# MIEN1 (Migration and invasion enhancer 1), Chlorocebus sabaeus

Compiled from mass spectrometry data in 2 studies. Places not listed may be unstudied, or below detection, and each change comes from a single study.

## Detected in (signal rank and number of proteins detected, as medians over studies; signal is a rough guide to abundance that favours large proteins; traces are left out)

• COS-7 cells | rank 1400 of 7900 (1 study)
• Vero E6 cells (Chlorocebus sabaeus with Severe acute respiratory syndrome coronavirus 2) | rank 3400 of 6100 (1 study)
• Vero E6 cells | rank 3500 of 6100 (1 study)